SHM1 (Serine hydroxymethyltransferase), Candida albicans

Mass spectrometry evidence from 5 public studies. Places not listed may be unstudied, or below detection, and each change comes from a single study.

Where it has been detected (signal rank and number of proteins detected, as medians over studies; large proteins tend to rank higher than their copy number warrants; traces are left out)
  cultured cells	no. 260 of 3600 (3 studies, 100 to 330)
  bone marrow-derived macrophages (Mus musculus with Candida albicans)	no. 1200 of 9300 (1 study)

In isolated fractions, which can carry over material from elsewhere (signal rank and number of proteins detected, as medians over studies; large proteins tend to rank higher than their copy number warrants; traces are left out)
  cultured cells, mitochondria	no. 81 of 2000 (1 study)